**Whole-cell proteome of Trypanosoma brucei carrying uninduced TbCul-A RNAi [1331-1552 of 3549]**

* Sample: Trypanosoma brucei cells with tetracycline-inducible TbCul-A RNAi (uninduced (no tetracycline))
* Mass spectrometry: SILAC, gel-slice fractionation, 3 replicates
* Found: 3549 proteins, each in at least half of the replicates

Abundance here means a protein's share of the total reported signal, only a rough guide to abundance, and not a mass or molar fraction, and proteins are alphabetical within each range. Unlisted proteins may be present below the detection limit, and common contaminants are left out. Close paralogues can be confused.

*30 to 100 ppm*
Metacaspase-2 (MCA2); S-adenosylmethionine decarboxylase proenzyme (P50244); retrotransposon hot spot (RHS) protein, putative (Tb11.v5.0489); calpain, putative,cysteine peptidase, Clan CA, family C2, putative (TB927.1.2120); Uncharacterized protein (TB927.1.3310); DUF866 domain-containing protein (TB927.1.3390); ATP synthase subunit, putative (TB927.1.3820); retrotransposon hot spot protein (RHS, pseudogene), putative (Tb927.1.450); expression site-associated gene 11 (ESAG11) protein, putative (Tb927.1.4900); 60S acidic ribosomal protein, putative (Tb927.10.10010); cell division protein kinase 2 homolog 1,cdc2- like protein kinase (CRK1) (Tb927.10.1070); hypothetical protein, conserved (Tb927.10.11140); RNA-binding protein, putative (RBP7A) (Tb927.10.12090); cytosolic nonspecific dipeptidase, putative,peptidase (M20/M25/M40 family), putative (Tb927.10.12260); zinc finger protein family member, putative (ZC3H34) (Tb927.10.12330); P-type H -ATPase, putative (Tb927.10.12500); ethanolamine phosphotransferase (EPT) (Tb927.10.13290); tubulin-specific chaperone, putative (Tb927.10.13950); hypothetical protein, conserved (Tb927.10.14380); leucine-rich repeat protein (LRRP), putative (Tb927.10.14610); protein kinase, putative,mitogen-activated protein kinase 9, putative (Tb927.10.14800); methionine aminopeptidase, putative,metallo- peptidase, Clan MG, Family M24 (Tb927.10.15270); peroxin 12 (PEX12) (Tb927.10.15850); syntaxin, putative (Tb927.10.1830); N-acetyltransferase, putative (Tb927.10.3150).
nucleolar RNA-binding protein, putative (Tb927.10.4740); Mitochondrial elongation factor G, putative (Tb927.10.5010); hypothetical protein, conserved (Tb927.10.5020); hypothetical protein, conserved (Tb927.10.5630); hypothetical protein, conserved (Tb927.10.6490); hypothetical protein, conserved (Tb927.10.6720); hypothetical protein, conserved (Tb927.10.7120); RNA-binding protein, putative (RBP15) (Tb927.10.7470); GTPase activating protein, putative (Tb927.10.7680); hypothetical protein, conserved (Tb927.10.7880); hypothetical protein, conserved (Tb927.10.8060); hypothetical protein, conserved (Tb927.10.8200); hypothetical protein, conserved (Tb927.10.9240); NADH dehydrogenase (54 NDH2) (Tb927.10.9440); hypothetical protein, conserved (Tb927.10.9640); 60S ribosomal protein L22 (Tb927.10.9800); hypothetical protein, conserved (Tb927.10.9830); short-chain dehydrogenase, putative (Tb927.11.10020); hypothetical protein, conserved (Tb927.11.10200); hypothetical protein, conserved (Tb927.11.10220); hypothetical protein, conserved (Tb927.11.10330); hypothetical protein, conserved (Tb927.11.11280); cullin 1, putative (Tb927.11.11430); guanine-nucleotide-exchange-factor,translation initiation factor eIF-2B subunit (Tb927.11.11570); splicing factor 3B subunit 1, putative (Tb927.11.11850).
cell division cycle phosphatase 14, putative (Tb927.11.12430); kinetoplastid-specific phospho-protein phosphatase, putative (Tb927.11.12480); hypothetical protein, conserved (Tb927.11.13400); hypothetical protein, conserved (Tb927.11.13610); small GTPase, putative,ras-related rab-4 (RAB4) (Tb927.11.13750); ubiquitin-conjugating enzyme E2, putative,ubiquitin carrier protein, putative,ubiquitin-protein ligase, putative (Tb927.11.14200); exportin 1 (XPO1) (Tb927.11.14340); cleavage and polyadenylation specificity factor-like protein, putative (Tb927.11.14560); expression site-associated gene 2 (ESAG2) protein, putative (Tb927.11.14620); phosphomannose isomerase, putative (Tb927.11.14780); NAD synthase, putative (Tb927.11.14870); hypothetical protein, conserved (Tb927.11.14970); hypothetical protein, conserved (Tb927.11.15190); GPI transamidase subunit Tta1 (TTA1) (Tb927.11.15760); hypothetical protein, conserved (Tb927.11.16540); carnitine O-acetyltransferase, putative (CAT) (Tb927.11.2230); Unc104-like kinesin, putative (Tb927.11.2490); ubiquitin carboxyl-terminal hydrolase, putative,cysteine peptidase, Clan CA, family C12, putative (Tb927.11.250); hypothetical protein, conserved (Tb927.11.2770); hypothetical protein, conserved (Tb927.11.3190); Nucleoporin (TbMlp-1) (Tb927.11.330); ubiquitin carboxyl-terminal hydrolase, putative,cysteine peptidase, Clan CA, family C12, putative (Tb927.11.5140); mitochondrial carrier protein (MCP9) (Tb927.11.5290); RNA-binding protein, putative (RBP3) (Tb927.11.530); hypothetical protein, conserved (Tb927.11.5600).
hypothetical protein, conserved (Tb927.11.610); inositol-1,4,5-trisphosphate (IP3) 5-phosphatase, putative (Tb927.11.6270); predicted WD40 repeat protein (Tb927.11.6790); cytoplasmic translation machinery associated protein, putative (Tb927.11.7100); hypothetical protein, conserved (Tb927.11.7180); hypothetical protein, conserved (Tb927.11.7470); oxidoreductase-like protein (Tb927.11.7770); protein phosphatase 1, putative (Tb927.11.8090); hypothetical protein, conserved (Tb927.11.8300); conserved protein (Tb927.11.9780); retrotransposon hot spot protein (RHS, pseudogene), putative,retrotransposon hot spot protein 3 (RHS3), interrupted (Tb927.2.1140); transcription silencer (ISWI) (Tb927.2.1810); histone deacetylase 3 (HDAC3) (Tb927.2.2190); mitochondrial processing peptidase alpha subunit, putative,metallo-peptidase, Clan ME, Family M16 (Tb927.2.4110); hypothetical protein, conserved (Tb927.2.5760); protein phosphatase 2A, putative (Tb927.3.1240); hypothetical protein, conserved (Tb927.3.2220); expression site-associated gene (ESAG, pseudogene), putative,expression site-associated gene 3 (ESAG3), degenerate (Tb927.3.290); hypothetical protein, conserved (Tb927.3.3170); hypothetical protein, conserved (Tb927.3.4420); hypothetical protein, conserved (Tb927.3.4800); hypothetical protein, conserved (pseudogene),hypothetical protein, conserved, frameshift (Tb927.3.4980); hypothetical protein, conserved (Tb927.3.5350); tryptophanyl-tRNA synthetase (Tb927.3.5580); acyl carrier protein,acyl carrier protein, mitochondrial precursor, putative (ACP) (Tb927.3.860).
serine-palmitoyl-CoA transferase, putative (Tb927.4.1020); leucine-rich repeat protein (LRRP), putative (Tb927.4.1220); hypothetical protein (Tb927.4.1230); cleavage and polyadenylation specificity factor subunit, putative (CPSF3) (Tb927.4.1340); hypothetical protein, conserved (Tb927.4.1360); phospholipid-translocating ATPase, putative (Tb927.4.1510); hypothetical protein, conserved (Tb927.4.1600); ribosomal RNA processing protein 6 (RRP6) (Tb927.4.1630); ZFP family member, putative (ZC3H10) (Tb927.4.1680); nucleoside diphosphate kinase, putative (Tb927.4.1720); protein phosphatase 2C, putative (Tb927.4.2110); hypothetical protein, conserved (Tb927.4.2300); hypothetical protein, conserved (Tb927.4.2600); hypothetical protein, conserved (Tb927.4.2840); hypothetical protein (Tb927.4.3480); hypothetical protein, conserved (Tb927.4.380); ATP-dependent zinc metallopeptidase, putative,metallo-peptidase, Clan MA(E) Family M41 (Tb927.4.4210); amino acid transporter, putative (Tb927.4.4850); hypothetical protein, conserved (Tb927.4.920); hypothetical protein, conserved (Tb927.5.1250); NADH-cytochrome b5 reductase, putative (B5R) (Tb927.5.1470); hypothetical protein, conserved (Tb927.5.1680); hypothetical protein, conserved (Tb927.5.1690); hypothetical protein, conserved (Tb927.5.2260); hypothetical protein, conserved (Tb927.5.2500).
inositol-1(or 4)-monophosphatase 1, putative (IMPase 1) (Tb927.5.2690); zinc-finger protein ZPR1, putative (Tb927.5.2720); protein kinase, putative (Tb927.5.2820); hypothetical protein, conserved (Tb927.5.2930); hypothetical protein, conserved (Tb927.5.3250); adaptor complex protein (AP) 3 delta subunit 1, putative (Tb927.5.3610); 75 kDa invariant surface glycoprotein, putative (ISG75) (Tb927.5.370); peroxisome assembly protein, putative (Tb927.5.3920); stomatin-like protein, putative (Tb927.5.520); cell cycle sequence binding phosphoprotein (RBP33), putative (Tb927.5.760); selenoprotein, putative (SelT) (Tb927.5.860); cyclophilin-type peptidyl-prolyl cis-trans isomerase, putative (PPIase) (Tb927.6.1400); hypothetical protein, conserved (Tb927.6.1730); hypothetical protein, conserved (Tb927.6.1920); hypothetical protein, conserved (Tb927.6.1990); hypothetical protein, conserved (Tb927.6.2320); calcium-binding protein, putative (Tb927.6.2720); hypothetical protein, conserved (Tb927.6.2930); splicing factor 3a, putative (Tb927.6.3160); intraflagellar transport protein 20, putative (IFT20) (Tb927.6.3290); sphingosine 1-phosphate lyase, putative (SPL) (Tb927.6.3630); hypothetical protein, conserved (Tb927.6.3640); hypothetical protein, conserved (Tb927.6.4550); damage-specific DNA binding protein, putative (Tb927.6.5110); CCR4 associated factor, putative (CAF1) (Tb927.6.600).
hypothetical protein, conserved (Tb927.6.620); hypothetical protein, conserved (Tb927.7.1290); leucine-rich repeat protein (LRRP), putative (Tb927.7.1430); hypothetical protein, conserved (Tb927.7.1580); Uncharacterized protein (Tb927.7.1630); Adenine phosphoribosyltransferase, putative (Tb927.7.1790); hypothetical protein, conserved (Tb927.7.2120); hypothetical protein, conserved (Tb927.7.2260); pyrroline-5-carboxylate reductase, putative (P5CR) (Tb927.7.2440); ATP-dependent DEAD/H RNA helicase, putative (Tb927.7.2970); hypothetical protein, conserved (Tb927.7.3050); small nuclear ribonucleoprotein SmD1,SmD-1 like small nuclear ribonucleoprotein (Sm-D1) (Tb927.7.3120); synaptojanin (N-terminal domain), putative (Tb927.7.3490); hypothetical protein, conserved (Tb927.7.3540); hypothetical protein, conserved (Tb927.7.3770); hypothetical protein, conserved (Tb927.7.4120); hypothetical protein, conserved (Tb927.7.4450); hypothetical protein (Tb927.7.470); hypothetical protein, conserved (Tb927.7.4870); hypothetical protein, conserved (Tb927.7.5050); dihydrofolate reductase-thymidylate synthase (DHFR-TS) (Tb927.7.5480); ADP-ribosylation factor, putative (ARF3) (Tb927.7.6230); hypothetical protein, conserved (Tb927.7.6770); double-strand-break repair protein rad21 homolog, putative (Tb927.7.6900); oxidoreductase, putative (Tb927.7.7410).
RNA-binding protein, putative (RPB25) (Tb927.7.880); hypothetical protein, conserved (Tb927.8.1790); hypothetical protein, conserved (Tb927.8.1950); multidrug resistance protein A,p-glycoprotein (PGPA) (Tb927.8.2160); hypothetical protein, conserved (Tb927.8.2620); hypothetical protein, conserved (Tb927.8.2860); hypothetical protein, conserved (Tb927.8.3870); hypothetical protein, conserved (Tb927.8.4270); hypothetical protein, conserved (Tb927.8.4460); hypothetical protein, conserved (Tb927.8.4910); ADP-ribosylation factor, putative,small GTPase, putative (Tb927.8.5060); cyclophilin-type peptidyl-prolyl cis-trans isomerase, putative,PPIase, putative,rotamase, putative,cyclophilin, putative (PPIase) (Tb927.8.5230); ubiquitin fold modifier protein, putative (UFM1) (Tb927.8.5380); apurinic/apyrimidinic endonuclease, putative (Tb927.8.5510); phosphatase of regenerating liver-type phosphatase, putative (Tb927.8.5780); hypothetical protein, conserved (Tb927.8.5830); basal body component,ML protein (TBBC) (Tb927.8.6070); hypothetical protein, conserved (Tb927.8.6230); hypothetical protein, conserved (Tb927.8.6430); RNA-binding protein, putative (RPB20) (Tb927.8.6440); hypothetical protein, conserved (Tb927.8.6900); hypothetical protein, conserved (Tb927.8.7490); hypothetical protein, conserved (Tb927.8.7720); receptor-type adenylate cyclase GRESAG 4, putative (Tb927.8.7940); hypothetical protein, conserved (Tb927.8.820).
hypothetical protein, conserved (Tb927.9.10350); predicted zinc finger protein (Tb927.9.10570); hypothetical protein, conserved (Tb927.9.10830); hypothetical protein, conserved (Tb927.9.11640); structural maintenance of chromosome 1, putative (SMC1) (Tb927.9.11850); RNA-binding protein, putative (RBP35) (Tb927.9.12360); hypothetical protein, conserved (Tb927.9.12990); predicted heat shock factor binding protein (Tb927.9.13070); hypothetical protein, conserved (Tb927.9.13320); hypothetical protein, conserved (Tb927.9.13520); vesicle-associated membrane protein, putative (Tb927.9.14080); hypothetical protein, conserved (Tb927.9.1520); cyclophilin type peptidyl-prolyl cis-trans isomerase, putative (Tb927.9.3440); hypothetical protein, conserved (Tb927.9.3630); hypothetical protein, conserved (Tb927.9.3750); DNA topoisomerase type IB small subunit (Tb927.9.6940); calpain-like cysteine peptidase, putative,cysteine peptidase, Clan CA, family C2, putative (Tb927.9.7540); ADP-ribosylation factor, putative (Tb927.9.7650); hypothetical protein, conserved (Tb927.9.8350); inositol phosphorylceramide synthase (SLS1) (Tb927.9.9410); hypothetical protein, conserved (Tb927.9.9630); lipoic acid containing carrier protein, putative (GCVH) (Tb927.9.9840).